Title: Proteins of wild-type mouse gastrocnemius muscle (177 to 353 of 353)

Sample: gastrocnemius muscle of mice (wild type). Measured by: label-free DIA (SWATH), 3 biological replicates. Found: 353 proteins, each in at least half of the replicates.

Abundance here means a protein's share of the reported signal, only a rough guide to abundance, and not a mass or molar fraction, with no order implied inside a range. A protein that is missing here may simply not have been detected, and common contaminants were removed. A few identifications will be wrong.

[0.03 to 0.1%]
- Acaa2
- Cd36
- Col2a1
- Coq8a
- Coq9
- Cox7a2
- Cryab
- Dcn
- Decr1
- Eef1g
- Fbn1
- Gpd2
- Hadh
- Hint1
- Hspa5
- Hspa9
- Hspb1
- Hspd1
- Idh2
- Idh3g
- Immt
- Lamc1
- Macrod1
- Mpc1
- Mpc2
- Mpz
- Myl3
- Ndufa10
- Ndufa9
- Ndufab1
- Ndufb10
- Ndufb4
- Ndufb6
- Ndufv2
- Obscn
- Ogn
- P4hb
- Phka1
- Ppia
- Prdx5
- Rab10
- Rps16
- Rtn4
- S100a6
- Sar1b
- Sdhc
- Serpina1d
- Serpinb6
- Sod2
- Suclg1
- Tcap
- Tecr
- Tufm
- Ube2n
- Uqcrb
- Uqcrh
- Vcp

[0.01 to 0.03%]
- Acadm
- Acads
- Acat1
- Acot13
- Acp1
- Adsl
- Aldh4a1
- Aldh6a1
- Anxa2
- Anxa5
- Asph
- Atl2
- Atp1b1
- Atp5f1e
- Bgn
- Bsg
- Cacnb1
- Camk2d
- Camk2g
- Cand2
- Cav1
- Cavin1
- Chchd3
- Cltc
- Cmbl
- Col12a1
- Col4a2
- Col5a1
- Col5a2
- Crat
- Ctsd
- Dars1
- Eef1d
- Ehd2
- Eppk1
- Eprs1
- Etfdh
- Fhl3
- Fkbp1a
- Gatd3
- Gdi2
- Grhpr
- Gstm5
- Gstp1
- H1-4
- Hhatl
- Hk2
- Hpx
- Hsd17b10
- Ivd
- Klhl40
- Lama2
- Lmna
- Mgst3
- Mtch2
- Ndufa11
- Ndufa12
- Ndufa8
- Ndufb9
- Nid1
- Nipsnap2
- Ola1
- Oxct1
- Padi2
- Pdlim3
- Pfn1
- Pfn2
- Phb1
- Phb2
- Ppp2r1a
- Prdx6
- Prelp
- Prkaca
- Rpl12
- Rplp0
- Rplp1
- Rplp2
- Rps15a
- Rps2
- Rps3
- Rps4x
- Rpsa
- Slc25a20
- Slc25a5
- Snta1
- Surf4
- Synpo2
- Tuba8
- Tubb6
- Txn
- Uba1
- Vapa
- Ywhaz

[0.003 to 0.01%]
- Alad
- Anxa11
- Atp5pf
- Capns1
- Casq2
- Cavin4
- Cpt2
- Ddost
- Echs1
- Eif4a2
- Fundc2
- Hibch
- Hnrnpk
- Hspg2
- Map2k6
- Naca
- Pbxip1
- Pcbp2
- Psap
- Serpina1e
- Sh3bgr
- Spr
- Synpo2l
- Tmod1
- Tpt1
- Txnrd1
- Vapb